gloB (Hydroxyacylglutathione hydrolase), Cupriavidus metallidurans [Q1LL91]

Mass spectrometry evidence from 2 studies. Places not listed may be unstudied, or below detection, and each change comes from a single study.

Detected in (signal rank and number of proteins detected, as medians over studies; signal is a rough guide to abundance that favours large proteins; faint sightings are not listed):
- cultured cells: #1100 of 1900 (2 studies, 1100 to 1200)

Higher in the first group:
- Cupriavidus metallidurans CH34 cells in mineral water | copper ions (3 days) vs untreated | 6.8x (n=3)
- Cupriavidus metallidurans CH34 cells in mineral water | copper ions (4 days) vs untreated | 4.9x (n=3)